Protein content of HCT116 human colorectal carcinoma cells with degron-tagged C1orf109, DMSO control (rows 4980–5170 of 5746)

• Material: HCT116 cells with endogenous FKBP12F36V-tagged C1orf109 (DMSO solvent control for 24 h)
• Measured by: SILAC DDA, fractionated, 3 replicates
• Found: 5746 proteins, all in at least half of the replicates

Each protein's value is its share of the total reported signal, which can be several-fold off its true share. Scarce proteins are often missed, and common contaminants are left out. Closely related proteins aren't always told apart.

4980. LRIF1 – Ligand-dependent nuclear receptor-interacting factor 1 [Q5T3J3]  2.7 ppm, detected in 2 of 3
4981. AGAP3 – Arf-GAP with GTPase, ANK repeat and PH domain-containing protein 3 [Q96P47]  2.7 ppm
4982. UBR3 – E3 ubiquitin-protein ligase UBR3 [Q6ZT12]  2.7 ppm, detected in 2 of 3
4983. RAC3 – Ras-related C3 botulinum toxin substrate 3 [P60763]  2.7 ppm, detected in 2 of 3
4984. PEX5 – Peroxisomal targeting signal 1 receptor [P50542]  2.7 ppm
4985. RBMS2 – RNA-binding motif, single-stranded-interacting protein 2 [Q15434]  2.7 ppm, detected in 2 of 3
4986. MRS2 – Magnesium transporter MRS2 homolog, mitochondrial [Q9HD23]  2.7 ppm, detected in 2 of 3
4987. SIRT7 – NAD-dependent protein deacetylase sirtuin-7 [Q9NRC8]  2.7 ppm
4988. RNF123 – E3 ubiquitin-protein ligase RNF123 [Q5XPI4]  2.7 ppm
4989. NBAS – NBAS subunit of NRZ tethering complex [A2RRP1]  2.7 ppm
4990. R3HCC1 – R3H and coiled-coil domain-containing protein 1 [Q9Y3T6]  2.6 ppm
4991. CCNA2 – Cyclin-A2 [P20248]  2.6 ppm
4992. NFYB – Nuclear transcription factor Y subunit beta [P25208]  2.6 ppm
4993. CXXC1 – CXXC-type zinc finger protein 1 [Q9P0U4]  2.6 ppm
4994. TUBGCP3 – Gamma-tubulin complex component 3 [Q96CW5]  2.6 ppm
4995. HYAL2 – Hyaluronidase-2 [Q12891]  2.6 ppm, detected in 2 of 3
4996. ICAM5 – Intercellular adhesion molecule 5 [Q9UMF0]  2.6 ppm
4997. HMG20A – High mobility group protein 20A [Q9NP66]  2.6 ppm, detected in 2 of 3
4998. TMUB2 – Transmembrane and ubiquitin-like domain-containing protein 2 [Q71RG4]  2.6 ppm, detected in 2 of 3
4999. TMEM223 – Transmembrane protein 223 [A0PJW6]  2.6 ppm
5000. FHAD1 – Forkhead-associated domain-containing protein 1 [B1AJZ9]  2.6 ppm, detected in 2 of 3
5001. RNF25 – E3 ubiquitin-protein ligase RNF25 [Q96BH1]  2.6 ppm
5002. PDLIM3 – PDZ and LIM domain protein 3 [Q53GG5]  2.6 ppm
5003. PARP2 – Poly [ADP-ribose] polymerase 2 [Q9UGN5]  2.6 ppm
5004. NEDD1 – Protein NEDD1 [Q8NHV4]  2.6 ppm
5005. CDCA8 – Borealin [Q53HL2]  2.6 ppm
5006. DHX34 – Probable ATP-dependent RNA helicase DHX34 [Q14147]  2.6 ppm, detected in 2 of 3
5007. UBAC1 – Ubiquitin-associated domain-containing protein 1 [Q9BSL1]  2.6 ppm
5008. TMEM102 – Transmembrane protein 102 [Q8N9M5]  2.6 ppm, detected in 2 of 3
5009. FHIP1B – FHF complex subunit HOOK-interacting protein 1B [Q8N612]  2.6 ppm
5010. RHOB – Rho-related GTP-binding protein RhoB [P62745]  2.6 ppm, detected in 2 of 3
5011. AHDC1 – Transcription factor Gibbin [Q5TGY3]  2.6 ppm
5012. PTDSS2 – Phosphatidylserine synthase 2 [Q9BVG9]  2.6 ppm, detected in 2 of 3
5013. SNX15 – Sorting nexin-15 [Q9NRS6]  2.6 ppm
5014. SYNE3 – Nesprin-3 [Q6ZMZ3]  2.6 ppm
5015. CMTM6 – CKLF-like MARVEL transmembrane domain-containing protein 6 [Q9NX76]  2.6 ppm, detected in 2 of 3
5016. TWNK – Twinkle mtDNA helicase [Q96RR1]  2.6 ppm, detected in 2 of 3
5017. KDM4A – Lysine-specific demethylase 4A [O75164]  2.6 ppm, detected in 2 of 3
5018. SLC27A6 – Long-chain fatty acid transport protein 6 [Q9Y2P4]  2.6 ppm, detected in 2 of 3
5019. NRF1 – Nuclear respiratory factor 1 [Q16656]  2.6 ppm, detected in 2 of 3
5020. TAF1C – TATA box-binding protein-associated factor RNA polymerase I subunit C [Q15572]  2.5 ppm
5021. INPP5K – Inositol polyphosphate 5-phosphatase K [Q9BT40]  2.5 ppm, detected in 2 of 3
5022. ARFGEF2 – Brefeldin A-inhibited guanine nucleotide-exchange protein 2 [Q9Y6D5]  2.5 ppm
5023. FLVCR1 – Choline/ethanolamine transporter FLVCR1 [Q9Y5Y0]  2.5 ppm
5024. GLCE – D-glucuronyl C5-epimerase [O94923]  2.5 ppm, detected in 2 of 3
5025. CLCN3 – H(+)/Cl(-) exchange transporter 3 [P51790]  2.5 ppm, detected in 2 of 3
5026. NCS1 – Neuronal calcium sensor 1 [P62166]  2.5 ppm, detected in 2 of 3
5027. ANAPC2 – Anaphase-promoting complex subunit 2 [Q9UJX6]  2.5 ppm, detected in 2 of 3
5028. EFR3A – Protein EFR3 homolog A [Q14156]  2.5 ppm
5029. LDAF1 – Lipid droplet assembly factor 1 [Q96B96]  2.5 ppm
5030. CORO2A – Coronin-2A [Q92828]  2.5 ppm, detected in 2 of 3
5031. OCRL – Inositol polyphosphate 5-phosphatase OCRL [Q01968]  2.5 ppm
5032. USP16 – Ubiquitin carboxyl-terminal hydrolase 16 [Q9Y5T5]  2.5 ppm, detected in 2 of 3
5033. RNASEH2A – Ribonuclease H2 subunit A [O75792]  2.5 ppm
5034. SYF2 – Pre-mRNA-splicing factor SYF2 [O95926]  2.5 ppm
5035. HEATR5B – HEAT repeat-containing protein 5B [Q9P2D3]  2.5 ppm
5036. HPSE – Heparanase [Q9Y251]  2.5 ppm, detected in 2 of 3
5037. MNT – Max-binding protein MNT [Q99583]  2.5 ppm, detected in 2 of 3
5038. PDZD11 – PDZ domain-containing protein 11 [Q5EBL8]  2.5 ppm
5039. UBAP1 – Ubiquitin-associated protein 1 [Q9NZ09]  2.5 ppm
5040. PPIP5K1 – Inositol hexakisphosphate and diphosphoinositol-pentakisphosphate kinase 1 [Q6PFW1]  2.5 ppm
5041. ZNHIT3 – Zinc finger HIT domain-containing protein 3 [Q15649]  2.5 ppm, detected in 2 of 3
5042. FCHO2 – F-BAR domain only protein 2 [Q0JRZ9]  2.5 ppm
5043. GGT1/GGT3P/GGT2P – Glutathione hydrolase 1 proenzyme [P19440]  2.5 ppm, detected in 2 of 3
5044. OCC1 – Overexpressed in colon carcinoma 1 protein [Q8TAD7]  2.5 ppm, detected in 2 of 3
5045. RNF113A – E3 ubiquitin-protein ligase RNF113A [O15541]  2.5 ppm
5046. DENND10/DENND10P1 – DENN domain-containing protein 10 [Q8TCE6]  2.5 ppm, detected in 2 of 3
5047. ADAM15 – Disintegrin and metalloproteinase domain-containing protein 15 [Q13444]  2.5 ppm, detected in 2 of 3
5048. PARG – Poly(ADP-ribose) glycohydrolase [Q86W56]  2.5 ppm
5049. TGIF1 – Homeobox protein TGIF1 [Q15583]  2.5 ppm, detected in 2 of 3
5050. DMAC2L – ATP synthase subunit s, mitochondrial [Q99766]  2.5 ppm, detected in 2 of 3
5051. ZCCHC17 – Zinc finger CCHC domain-containing protein 17 [Q9NP64]  2.5 ppm, detected in 2 of 3
5052. GRHL2 – Grainyhead-like protein 2 homolog [Q6ISB3]  2.5 ppm, detected in 2 of 3
5053. CIB1 – Calcium and integrin-binding protein 1 [Q99828]  2.5 ppm, detected in 2 of 3
5054. CHAF1A – Chromatin assembly factor 1 subunit A [Q13111]  2.5 ppm, detected in 2 of 3
5055. FURIN – Furin [P09958]  2.4 ppm, detected in 2 of 3
5056. C1orf50 – Uncharacterized protein C1orf50 [Q9BV19]  2.4 ppm, detected in 2 of 3
5057. DGUOK – Deoxyguanosine kinase, mitochondrial [Q16854]  2.4 ppm
5058. ZNF668 – Zinc finger protein 668 [Q96K58]  2.4 ppm
5059. LIPA – Lysosomal acid lipase/cholesteryl ester hydrolase [P38571]  2.4 ppm, detected in 2 of 3
5060. SLC19A1 – Reduced folate transporter [P41440]  2.4 ppm, detected in 2 of 3
5061. XIAP – E3 ubiquitin-protein ligase XIAP [P98170]  2.4 ppm
5062. SNX19 – Sorting nexin-19 [Q92543]  2.4 ppm, detected in 2 of 3
5063. RCOR3 – REST corepressor 3 [Q9P2K3]  2.4 ppm
5064. SETD2 – Histone-lysine N-methyltransferase SETD2 [Q9BYW2]  2.4 ppm, detected in 2 of 3
5065. BCL9L – B-cell CLL/lymphoma 9-like protein [Q86UU0]  2.4 ppm
5066. PNPLA8 – Calcium-independent phospholipase A2-gamma [Q9NP80]  2.4 ppm, detected in 2 of 3
5067. ZNF316 – Zinc finger protein 316 [A6NFI3]  2.4 ppm
5068. CDK6 – Cyclin-dependent kinase 6 [Q00534]  2.4 ppm, detected in 2 of 3
5069. VPS53 – Vacuolar protein sorting-associated protein 53 homolog [Q5VIR6]  2.4 ppm
5070. MACO1 – Macoilin [Q8N5G2]  2.4 ppm, detected in 2 of 3
5071. NFATC2 – Nuclear factor of activated T-cells, cytoplasmic 2 [Q13469]  2.4 ppm
5072. TOP3B – DNA topoisomerase 3-beta-1 [O95985]  2.4 ppm, detected in 2 of 3
5073. PHF10 – PHD finger protein 10 [Q8WUB8]  2.4 ppm, detected in 2 of 3
5074. MIDEAS – Mitotic deacetylase-associated SANT domain protein [Q6PJG2]  2.4 ppm, detected in 2 of 3
5075. ZNF579 – Zinc finger protein 579 [Q8NAF0]  2.4 ppm
5076. FOXO3 – Forkhead box protein O3 [O43524]  2.4 ppm, detected in 2 of 3
5077. AJUBA – LIM domain-containing protein ajuba [Q96IF1]  2.4 ppm
5078. TP53 – Cellular tumor antigen p53 [P04637]  2.4 ppm, detected in 2 of 3
5079. LPGAT1 – Acyl-CoA:lysophosphatidylglycerol acyltransferase 1 [Q92604]  2.4 ppm, detected in 2 of 3
5080. BCAS3 – BCAS3 microtubule associated cell migration factor [Q9H6U6]  2.3 ppm
5081. PIP4P2 – Type 2 phosphatidylinositol 4,5-bisphosphate 4-phosphatase [Q8N4L2]  2.3 ppm
5082. LGALS8 – Galectin-8 [O00214]  2.3 ppm
5083. NKIRAS2 – NF-kappa-B inhibitor-interacting Ras-like protein 2 [Q9NYR9]  2.3 ppm, detected in 2 of 3
5084. ACTR6 – Actin-related protein 6 [Q9GZN1]  2.3 ppm, detected in 2 of 3
5085. GALNT1 – Polypeptide N-acetylgalactosaminyltransferase 1 [Q10472]  2.3 ppm, detected in 2 of 3
5086. CD320 – CD320 antigen [Q9NPF0]  2.3 ppm, detected in 2 of 3
5087. CDC20 – Cell division cycle protein 20 homolog [Q12834]  2.3 ppm
5088. NOVA2 – RNA-binding protein Nova-2 [Q9UNW9]  2.3 ppm, detected in 2 of 3
5089. SPC24 – Kinetochore protein Spc24 [Q8NBT2]  2.3 ppm
5090. SENP3 – Sentrin-specific protease 3 [Q9H4L4]  2.3 ppm, detected in 2 of 3
5091. GHDC – GH3 domain-containing protein [Q8N2G8]  2.3 ppm, detected in 2 of 3
5092. DDX19B – ATP-dependent RNA helicase DDX19B [Q9UMR2]  2.3 ppm, detected in 2 of 3
5093. USP47 – Ubiquitin carboxyl-terminal hydrolase 47 [Q96K76]  2.3 ppm
5094. RINL – Ras and Rab interactor-like protein [Q6ZS11]  2.3 ppm
5095. NIBAN1 – Protein Niban 1 [Q9BZQ8]  2.3 ppm
5096. POLE4 – DNA polymerase epsilon subunit 4 [Q9NR33]  2.3 ppm
5097. SLC9A1 – Sodium/hydrogen exchanger 1 [P19634]  2.3 ppm, detected in 2 of 3
5098. ANAPC4 – Anaphase-promoting complex subunit 4 [Q9UJX5]  2.3 ppm
5099. TAOK2 – Serine/threonine-protein kinase TAO2 [Q9UL54]  2.3 ppm
5100. CCDC32 – Coiled-coil domain-containing protein 32 [Q9BV29]  2.3 ppm
5101. FCF1 – rRNA-processing protein FCF1 homolog [Q9Y324]  2.3 ppm, detected in 2 of 3
5102. MICU2 – Calcium uptake protein 2, mitochondrial [Q8IYU8]  2.3 ppm
5103. NVL – Nuclear valosin-containing protein-like [O15381]  2.3 ppm
5104. INPP4A – Inositol polyphosphate-4-phosphatase type I A [Q96PE3]  2.3 ppm, detected in 2 of 3
5105. FDX2 – Ferredoxin-2, mitochondrial [Q6P4F2]  2.3 ppm
5106. DHRS3 – Short-chain dehydrogenase/reductase 3 [O75911]  2.3 ppm
5107. BPGM – Bisphosphoglycerate mutase [P07738]  2.2 ppm, detected in 2 of 3
5108. SLC1A4 – Neutral amino acid transporter A [P43007]  2.2 ppm
5109. LONP2 – Lon protease homolog 2, peroxisomal [Q86WA8]  2.2 ppm
5110. TXNDC9 – Thioredoxin domain-containing protein 9 [O14530]  2.2 ppm
5111. TM7SF2 – Delta(14)-sterol reductase TM7SF2 [O76062]  2.2 ppm, detected in 2 of 3
5112. CLCC1 – Chloride channel CLIC-like protein 1 [Q96S66]  2.2 ppm
5113. GCA – Grancalcin [P28676]  2.2 ppm, detected in 2 of 3
5114. HECTD3 – E3 ubiquitin-protein ligase HECTD3 [Q5T447]  2.2 ppm
5115. AAGAB – Alpha- and gamma-adaptin-binding protein p34 [Q6PD74]  2.2 ppm, detected in 2 of 3
5116. RNASEH2C – Ribonuclease H2 subunit C [Q8TDP1]  2.2 ppm, detected in 2 of 3
5117. NME7 – Nucleoside diphosphate kinase homolog 7 [Q9Y5B8]  2.2 ppm
5118. ZNF800 – Zinc finger protein 800 [Q2TB10]  2.2 ppm, detected in 2 of 3
5119. ARHGAP21 – Rho GTPase-activating protein 21 [Q5T5U3]  2.2 ppm, detected in 2 of 3
5120. HMMR – Hyaluronan mediated motility receptor [O75330]  2.2 ppm, detected in 2 of 3
5121. NSMCE2 – E3 SUMO-protein ligase NSE2 [Q96MF7]  2.2 ppm, detected in 2 of 3
5122. USP30 – Ubiquitin carboxyl-terminal hydrolase 30 [Q70CQ3]  2.2 ppm, detected in 2 of 3
5123. BICD1 – Protein bicaudal D homolog 1 [Q96G01]  2.2 ppm, detected in 2 of 3
5124. MRM2 – rRNA methyltransferase 2, mitochondrial [Q9UI43]  2.2 ppm
5125. BMP2K – BMP-2-inducible protein kinase [Q9NSY1]  2.2 ppm, detected in 2 of 3
5126. SHCBP1 – SHC SH2 domain-binding protein 1 [Q8NEM2]  2.2 ppm
5127. P4HTM – Transmembrane prolyl 4-hydroxylase [Q9NXG6]  2.2 ppm, detected in 2 of 3
5128. INTS11 – Integrator complex subunit 11 [Q5TA45]  2.2 ppm, detected in 2 of 3
5129. ANO1 – Anoctamin-1 [Q5XXA6]  2.2 ppm
5130. STAT2 – Signal transducer and activator of transcription 2 [P52630]  2.2 ppm, detected in 2 of 3
5131. SIGIRR – Single Ig IL-1-related receptor [Q6IA17]  2.2 ppm, detected in 2 of 3
5132. SAP30 – Histone deacetylase complex subunit SAP30 [O75446]  2.2 ppm, detected in 2 of 3
5133. PLAU – Urokinase-type plasminogen activator [P00749]  2.2 ppm
5134. MED29 – Mediator of RNA polymerase II transcription subunit 29 [Q9NX70]  2.2 ppm, detected in 2 of 3
5135. BORCS6 – BLOC-1-related complex subunit 6 [Q96GS4]  2.2 ppm
5136. USP33 – Ubiquitin carboxyl-terminal hydrolase 33 [Q8TEY7]  2.1 ppm, detected in 2 of 3
5137. PARL – Presenilin-associated rhomboid-like protein, mitochondrial [Q9H300]  2.1 ppm
5138. HAUS3 – HAUS augmin-like complex subunit 3 [Q68CZ6]  2.1 ppm
5139. SLC9A6 – Sodium/hydrogen exchanger 6 [Q92581]  2.1 ppm, detected in 2 of 3
5140. PMF1 – Polyamine-modulated factor 1 [Q6P1K2]  2.1 ppm, detected in 2 of 3
5141. AFTPH – Aftiphilin [Q6ULP2]  2.1 ppm
5142. TRAPPC5 – Trafficking protein particle complex subunit 5 [Q8IUR0]  2.1 ppm, detected in 2 of 3
5143. SARDH – Sarcosine dehydrogenase, mitochondrial [Q9UL12]  2.1 ppm, detected in 2 of 3
5144. WDR73 – Integrator complex assembly factor WDR73 [Q6P4I2]  2.1 ppm, detected in 2 of 3
5145. PGGT1B – Geranylgeranyl transferase type-1 subunit beta [P53609]  2.1 ppm, detected in 2 of 3
5146. POGLUT3 – Protein O-glucosyltransferase 3 [Q7Z4H8]  2.1 ppm, detected in 2 of 3
5147. FBXO38 – F-box only protein 38 [Q6PIJ6]  2.1 ppm, detected in 2 of 3
5148. RMND5A – E3 ubiquitin-protein transferase RMND5A [Q9H871]  2.1 ppm, detected in 2 of 3
5149. TRAPPC2L – Trafficking protein particle complex subunit 2-like protein [Q9UL33]  2.1 ppm, detected in 2 of 3
5150. ATG101 – Autophagy-related protein 101 [Q9BSB4]  2.1 ppm
5151. ATXN7L3B – Ataxin-7-like protein 3B [Q96GX2]  2.1 ppm, detected in 2 of 3
5152. ARB2A – Cotranscriptional regulator ARB2A [Q8WUF8]  2.1 ppm, detected in 2 of 3
5153. METTL8 – tRNA N(3)-cytidine methyltransferase METTL8, mitochondrial [Q9H825]  2.1 ppm
5154. CENPC – Centromere protein C [Q03188]  2.1 ppm, detected in 2 of 3
5155. ABHD16A – Phosphatidylserine lipase ABHD16A [O95870]  2.1 ppm
5156. TESC – Calcineurin B homologous protein 3 [Q96BS2]  2.1 ppm, detected in 2 of 3
5157. RREB1 – Ras-responsive element-binding protein 1 [Q92766]  2.1 ppm
5158. EFNB1 – Ephrin-B1 [P98172]  2.1 ppm
5159. RHOD – Rho-related GTP-binding protein RhoD [O00212]  2.1 ppm, detected in 2 of 3
5160. TMEM259 – Membralin [Q4ZIN3]  2.1 ppm
5161. RALGAPA1 – Ral GTPase-activating protein subunit alpha-1 [Q6GYQ0]  2.1 ppm, detected in 2 of 3
5162. RSBN1 – Lysine-specific demethylase 9 [Q5VWQ0]  2.1 ppm, detected in 2 of 3
5163. TVP23B/TVP23C – Golgi apparatus membrane protein TVP23 homolog B [Q9NYZ1]  2.1 ppm, detected in 2 of 3
5164. HMGCR – 3-hydroxy-3-methylglutaryl-coenzyme A reductase [P04035]  2 ppm, detected in 2 of 3
5165. ANKRD54 – Ankyrin repeat domain-containing protein 54 [Q6NXT1]  2 ppm
5166. CETN3 – Centrin-3 [O15182]  2 ppm, detected in 2 of 3
5167. SERPINB8 – Serpin B8 [P50452]  2 ppm
5168. DDX11L8/DDX12P/DDX11 – Putative ATP-dependent DNA helicase DDX11-like protein 8 [A8MPP1]  2 ppm, detected in 2 of 3
5169. CHM – Rab proteins geranylgeranyltransferase component A 1 [P24386]  2 ppm
5170. INCENP – Inner centromere protein [Q9NQS7]  2 ppm